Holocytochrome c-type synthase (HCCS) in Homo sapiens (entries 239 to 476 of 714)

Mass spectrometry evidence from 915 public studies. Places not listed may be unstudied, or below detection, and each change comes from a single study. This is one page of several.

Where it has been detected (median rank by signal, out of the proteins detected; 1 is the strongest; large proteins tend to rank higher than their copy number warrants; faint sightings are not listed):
• prostate tumor orthograft (Homo sapiens with Mus musculus); #1500 of 3000 (1 study)
• EA.hy926 cells; #2500 of 7900 (2 studies, 2200 to 2900)
• LNCaP AI cells; #2300 of 6700 (1 study)
• JJN-3 cells; #2600 of 8400 (1 study)
• H1975 cells; #1600 of 3000 (1 study)
• T-ALL cells; #2500 of 7500 (1 study)
• enteroids; #2300 of 6300 (1 study)
• HepG2 cells; #2400 of 6700 (17 studies, middle half 1900 to 3100)
• Panc 10.05 cells; #2100 of 5500 (1 study)
• A549 cells (Homo sapiens with Human adenovirus C serotype 5); #2200 of 5600 (1 study)
• hepatic stellate cells; #2300 of 6400 (1 study)
• cholangiocytes; #2500 of 7500 (1 study)
• podocytes; #1600 of 2900 (1 study)
• U937 cells; #2200 of 5400 (6 studies, 1800 to 2700)
• SET-2 cells; #2300 of 5900 (1 study)
• NALM-6 cells; #2700 of 8100 (1 study)
• HMEC-1 cells; #1700 of 3300 (1 study)
• leukemic stem/progenitor cells; #2600 of 7800 (1 study)
• A549 cells (Homo sapiens with Influenza B virus); #2200 of 5300 (1 study)
• OVSAHO cells; #2100 of 5000 (1 study)
• H226 cells; #1700 of 3100 (1 study)
• RS4;11 cells; #2300 of 5800 (1 study)
• AGS cells; #2200 of 5300 (3 studies, 1800 to 2400)
• iPSC-derived myoblasts; #2300 of 5700 (1 study)
• lymphoma cell lines; #2900 of 9100 (1 study)
• lung adenocarcinoma cells; #2500 of 7100 (2 studies, 1300 to 3800)
• HEK293A cells; #2000 of 4400 (1 study)
• 22Rv1 cells; #2200 of 5600 (6 studies, 1300 to 3100)
• A549 cells (Homo sapiens with Influenza A virus); #2500 of 7100 (4 studies, 1300 to 2700)
• JSQ-3 cells; #1700 of 3300 (1 study)
• Ewing sarcoma cells; #2600 of 7300 (1 study)
• SKM-1 cells; #2300 of 6000 (1 study)
• fibroblasts (Homo sapiens with Human betaherpesvirus 5); #2500 of 6900 (1 study)
• brain endothelial cells; #2800 of 8500 (1 study)
• HepaRG cells; #1400 of 2200 (2 studies, 1300 to 1500)
• KBM-7 cells; #2600 of 7500 (1 study)
• primary hepatocytes; #2200 of 5400 (2 studies, 2200 to 2300)
• right atrial appendage; #1900 of 3900 (1 study)
• HaCaT cells; #2300 of 5800 (5 studies, 950 to 3200)
• esophagus; #2400 of 6000 (1 study)
• skin fibroblasts; #2200 of 5100 (4 studies, 1900 to 2400)
• right ventricle myocardium; #1600 of 2600 (1 study)
• patient-derived tumoroids; #2500 of 6600 (1 study)
• blood outgrowth endothelial cells; #2800 of 8300 (1 study)
• OMM2.5 cells; #1800 of 3400 (1 study)
• ARPE-19 cells; #2500 of 6600 (2 studies, 2400 to 2500)
• VL-17A cells; #2400 of 6100 (1 study)
• differentiated neural progenitor cells; #2400 of 5900 (1 study)
• LM2 cells; #2600 of 7400 (1 study)
• HEK293T cells (Homo sapiens with Severe acute respiratory syndrome coronavirus 2); #2200 of 5200 (1 study)
• AML cells; #2400 of 6000 (3 studies, 2300 to 4000)
• MM.1S cells; #2300 of 5600 (8 studies, middle half 1900 to 2600)
• dermal fibroblasts; #2400 of 5800 (7 studies, 830 to 2800)
• Huh-7 Lunet cells; #1600 of 2700 (1 study)
• MRC-5 cells; #2400 of 5900 (1 study)
• BJ-5ta cells; #2500 of 6400 (1 study)
• occipital artery; #2000 of 4200 (1 study)
• hepatocyte-like cells; #1800 of 3300 (1 study)
• lung endothelial cells; #2900 of 8500 (1 study)
• AMO-1 cells; #2000 of 3900 (2 studies, 1100 to 2900)
• pancreatic β-like cell spheroids; #1500 of 2400 (1 study)
• liver spheroids; #2400 of 5900 (1 study)
• colon; #2300 of 5600 (2 studies, 2300 to 2400)
• iPS cells; #1900 of 3800 (4 studies, 1600 to 3900)
• hepatic progenitor cells; #1800 of 3400 (1 study)
• CD4+ CAR-T cells; #2200 of 5100 (1 study)
• breast tumor; #2100 of 4600 (1 study)
• iPSC-derived neurons; #2600 of 6800 (6 studies, 2200 to 3300)
• stem cell-derived cerebral organoids; #2300 of 5600 (1 study)
• SUIT-2 cells; #1400 of 2100 (1 study)
• Huh7 xenograft tumor (Homo sapiens with Mus musculus); #2100 of 4400 (1 study)
• kidney; #2500 of 6400 (1 study)
• HBEC3-KT cells; #2200 of 4600 (1 study)
• fibroblasts (Homo sapiens with human cytomegalovirus); #2600 of 6600 (1 study)
• HPNE cells; #2200 of 4900 (1 study)
• Caco-2 cells; #2200 of 4900 (4 studies, 570 to 2800)
• pheochromocytoma cells; #1900 of 3600 (1 study)
• LPS141 cells; #2600 of 6600 (1 study)
• liver endothelial cells; #2900 of 8400 (1 study)
• kidney endothelial cells; #2900 of 8500 (1 study)
• cardiac fibroblasts; #2000 of 3900 (1 study)
• SW48 cells; #1900 of 3400 (1 study)
• MKN45 cells; #1600 of 2400 (1 study)
• Caco-2 cells (Homo sapiens with Severe acute respiratory syndrome coronavirus 2); #2300 of 5100 (4 studies, 1600 to 2800)
• ME-1 cells; #2400 of 5800 (1 study)
• induced neurons; #3000 of 8700 (2 studies, 2000 to 4000)
• MRC-5 cells (Homo sapiens with Simian adenovirus Y25 with Severe acute respiratory syndrome coronavirus 2); #2500 of 5900 (1 study)
• tumor pericytes; #2400 of 5600 (1 study)
• skeletal muscle; #2200 of 4400 (2 studies, 1800 to 2500)
• MOLM-13 cells; #2500 of 5800 (3 studies, 2400 to 3700)
• OPM-2 cells; #2900 of 8100 (1 study)
• OE33 cells; #2200 of 4600 (2 studies, 2000 to 2400)
• SKOV3-IP1 cells; #2600 of 6300 (1 study)
• T47D cells; #2000 of 3800 (5 studies, 1600 to 3300)
• SU.86.86 cells; #2900 of 7900 (1 study)
• myocardium; #1700 of 2800 (1 study)
• pleura; #2400 of 5500 (1 study)
• EBC-1 cells; #2300 of 5000 (2 studies, 1800 to 2800)
• aortic endothelial cells; #3000 of 8600 (1 study)
• CD8+ CAR-T cells; #2600 of 6400 (1 study)
• HBLAK cells; #1600 of 2400 (1 study)
• MDA-MB-468 cells; #2700 of 6700 (3 studies, 1800 to 3400)
• kidney organoids; #2100 of 4200 (1 study)
• neural progenitor cells; #2800 of 7300 (3 studies, 2300 to 3500)
• HUVEC; #2700 of 6500 (5 studies, 2500 to 3700)
• mobilized peripheral blood CD34+ cells; #3000 of 8300 (1 study)
• Kasumi-1 cells; #2400 of 5200 (2 studies)
• hTERT-BJ-5ta fibroblasts; #1600 of 2300 (1 study)
• cardiac organoids; #2400 of 5200 (2 studies, 1800 to 3000)
• monocyte-derived macrophages; #2500 of 5700 (6 studies, 1800 to 3700)
• EOL-1 cells; #2600 of 5900 (1 study)
• keratinocytes; #2200 of 4200 (5 studies, 1400 to 2800)
• cardiac endothelial cells; #3100 of 8400 (1 study)
• SK-N-BE(2) cells; #2700 of 6600 (2 studies, 2400 to 3000)
• NBL-S cells; #2100 of 3900 (1 study)
• jejunal mucosa; #2700 of 6400 (1 study)
• astrocytes (Homo sapiens with Human immunodeficiency virus 1 with Severe acute respiratory syndrome coronavirus 2); #2500 of 5600 (1 study)
• liver metastasis; #2800 of 7000 (1 study)
• T cells; #2200 of 4100 (4 studies, 1800 to 2700)
• OECM-1 cells; #2800 of 6700 (1 study)
• THP-1 cells (Homo sapiens with Semliki Forest virus); #2400 of 4900 (1 study)
• HD-MB03 cells; #2200 of 4300 (2 studies, 1900 to 2600)
• coronary artery endothelial cells; #2300 of 4800 (1 study)
• MO3.13 cells; #1900 of 3200 (1 study)
• RPE1 cells; #2400 of 5100 (2 studies, 2400 to 2500)
• SaOS-2 cells; #2500 of 5400 (2 studies, 2400 to 2600)
• embryoid bodies; #2900 of 7200 (1 study)
• colorectal tumor; #2200 of 4000 (3 studies, 1300 to 3400)
• ileum; #2000 of 3500 (1 study)
• pericytes (Homo sapiens with Human immunodeficiency virus 1 with Severe acute respiratory syndrome coronavirus 2); #2800 of 6500 (1 study)
• THP-1 cells; #2700 of 6100 (9 studies, middle half 2500 to 3000)
• BeWo b30 cells; #2200 of 4000 (1 study)
• pericytes (Homo sapiens with Severe acute respiratory syndrome coronavirus 2); #2800 of 6500 (1 study)
• iPSC-derived neuronal cells; #3000 of 7600 (1 study)
• bronchial epithelial cells; #2300 of 4600 (2 studies, 1300 to 3400)
• SUM159PT cells; #2700 of 6000 (4 studies, 2100 to 3400)
• LUHMES cells; #2400 of 4700 (2 studies, 2300 to 2500)
• adipose-derived stem cells; #1900 of 3100 (1 study)
• cancer-associated fibroblasts; #2800 of 6700 (2 studies, 2700 to 3000)
• HMy2.C1R cells; #3100 of 7700 (1 study)
• rectal cancer; #2200 of 4000 (1 study)
• HFFF-TERT fibroblasts (Homo sapiens with Human betaherpesvirus 5); #3100 of 7800 (1 study)
• OCI-AML3 cells; #2300 of 4300 (3 studies, 1600 to 2300)
• SEM cells; #3100 of 8100 (1 study)
• A2780 cells; #3000 of 7300 (3 studies, 1300 to 3000)
• colon cancer cells; #2700 of 6100 (1 study)
• T24 cells; #3100 of 7700 (2 studies, 2600 to 3500)
• brain microvascular endothelial cells; #2500 of 5100 (4 studies, 2200 to 2700)
• IGROV1 cells; #2500 of 5200 (1 study)
• Ramos cells; #2800 of 6600 (3 studies, 1900 to 3400)
• THP-1 macrophages; #2600 of 5500 (5 studies, 950 to 2800)
• monocyte-derived mature dendritic cells (Homo sapiens with Human alphaherpesvirus 2); #2200 of 3900 (1 study)
• intracellular in epithelial cells (Pseudomonas aeruginosa with Homo sapiens); #2300 of 4200 (1 study)
• synovial fibroblasts; #2700 of 6000 (1 study)
• astrocytes (Homo sapiens with Severe acute respiratory syndrome coronavirus 2); #2600 of 5600 (1 study)
• pancreatic stroma; #2600 of 5300 (1 study)
• neuroblastoma cells; #2200 of 3800 (1 study)
• MCF10A cells; #3000 of 7200 (5 studies, 1800 to 3300)
• Hs 766T cells; #1800 of 2700 (1 study)
• luminal progenitor cells; #2700 of 5800 (1 study)
• OCI-Ly1 cells; #3200 of 7900 (1 study)
• intermediate monocytes; #2300 of 4100 (1 study)
• SCC13 cells; #2400 of 4400 (1 study)
• umbilical vein endothelial cells; #2600 of 5400 (3 studies, 1400 to 3900)
• SK-HEP-1 cells; #2200 of 3600 (1 study)
• NB1 cells; #3300 of 8300 (2 studies, 2000 to 4500)
• cerebral organoids; #2900 of 6800 (3 studies, 2800 to 4400)
• CA1 region of hippocampus; #2600 of 5300 (1 study)
• myotubes; #2500 of 4800 (1 study)
• Capan-2 cells; #2500 of 4900 (1 study)
• craniopharyngioma; #2600 of 5300 (1 study)
• ovarian clear cell carcinoma cells; #2800 of 6100 (1 study)
• hTERT RPE-1 cells; #3000 of 7100 (3 studies, 1500 to 3600)
• SK-OV-3 cells; #2400 of 4400 (2 studies, 2100 to 2700)
• HCC1937 cells; #2300 of 4100 (1 study)
• iPSC-derived midbrain dopaminergic neurons; #3000 of 6800 (2 studies, 2300 to 3700)
• bone marrow stromal stem cells; #2200 of 3700 (1 study)
• monocyte-derived mature dendritic cells (Homo sapiens with Human alphaherpesvirus 1); #2300 of 3900 (1 study)
• monocyte-derived mature dendritic cells; #2300 of 3900 (1 study)
• MKL-1 cells (Homo sapiens with Merkel cell polyomavirus); #2300 of 3900 (1 study)
• hematopoietic stem cells; #2200 of 3500 (1 study)
• SK-MEL-239 cells; #2500 of 4700 (1 study)
• pericytes; #3000 of 6500 (1 study)
• hippocampus; #2700 of 5300 (1 study)
• iPSC-derived endothelial cells; #3000 of 6700 (1 study)
• MEL202 R625G-DEG cells; #3300 of 7900 (1 study)
• lung microvascular endothelial cells; #2500 of 4600 (1 study)
• coronary artery smooth muscle cells; #2400 of 4000 (1 study)
• N/TERT keratinocytes; #2600 of 4700 (1 study)
• OVCAR-8 cells; #3000 of 6300 (2 studies, 2400 to 3600)
• JeKo-1 cells; #2800 of 5500 (1 study)
• meibomian gland carcinoma cells; #2300 of 3800 (1 study)
• cultured breast cell line; #3100 of 6900 (1 study)
• mesangial cells; #3100 of 6800 (1 study)
• KG-1a cells; #2900 of 6000 (1 study)
• entorhinal cortex; #2600 of 4800 (1 study)
• IMR-32 cells; #2100 of 3200 (1 study)
• iPSC-derived cardiomyocyte differentiation culture; #2500 of 4400 (1 study)
• RERF-LC-KJ cells; #2200 of 3300 (1 study)
• iPSC-derived neural cells; #3500 of 8300 (1 study)
• U2OS cells; #3100 of 6600 (13 studies, middle half 2800 to 3500)
• SK-N-BE(2) cells (Homo sapiens with Human alphaherpesvirus 3); #2900 of 5600 (1 study)
• mature monocyte-derived dendritic cells (Homo sapiens with human herpesvirus 1); #2300 of 3800 (1 study)
• skull bone marrow; #2500 of 4300 (1 study)
• hESC-derived organoids; #3200 of 7200 (1 study)
• muscle-tendon tissue; #2100 of 3000 (1 study)
• WPMY-1 cells; #2100 of 3100 (1 study)
• HEL cells; #2800 of 5500 (1 study)
• DKFZ-BT40 cells; #2900 of 5600 (1 study)
• white matter; #3200 of 6900 (1 study)
• pelvis; #2900 of 5400 (1 study)
• AsPC-1 cells; #3200 of 6700 (1 study)
• hepatocyte spheroids; #2300 of 3400 (2 studies, 2100 to 2400)
• mature monocyte-derived dendritic cells (Homo sapiens with human herpesvirus 2); #2400 of 3800 (1 study)
• liver; #2800 of 5000 (10 studies, middle half 2400 to 3500)
• exocrine pancreas parenchyma; #3000 of 5900 (1 study)
• skin; #2900 of 5400 (1 study)
• OKF6/TERT1 cells; #2500 of 4100 (1 study)
• aortic smooth muscle cells; #2900 of 5300 (1 study)
• perirhinal cortex; #2800 of 4900 (1 study)
• brain; #2900 of 5500 (2 studies, 1800 to 4100)
• prostate cancer organoids; #3400 of 7100 (1 study)
• hepatocytes; #2700 of 4500 (5 studies, 1900 to 2800)
• liver sinusoidal endothelial cells; #3300 of 6800 (1 study)
• 143B cells; #2700 of 4500 (1 study)
• NCI-H292 cells; #3100 of 6000 (1 study)
• Tig120 fibroblasts; #2400 of 3500 (1 study)
• H4 neuroglioma cells; #2400 of 3500 (1 study)
• Ewing sarcoma xenograft tumors (Homo sapiens with Mus musculus); #3000 of 5600 (1 study)
• PNT1A cells; #2900 of 5300 (1 study)
• fibroblasts; #3500 of 7300 (3 studies, 1200 to 4200)
• colon mucosa; #2600 of 4200 (3 studies, 2100 to 2800)
• NLF cells; #2400 of 3600 (1 study)
• ACHN cells; #2400 of 3400 (1 study)
• lentoid bodies; #3800 of 8700 (1 study)
• iPSC-derived astrocytes; #3400 of 6800 (4 studies, 2400 to 4700)
• synovial membrane; #3400 of 7000 (1 study)
• MOLT-4 cells; #3200 of 6100 (1 study)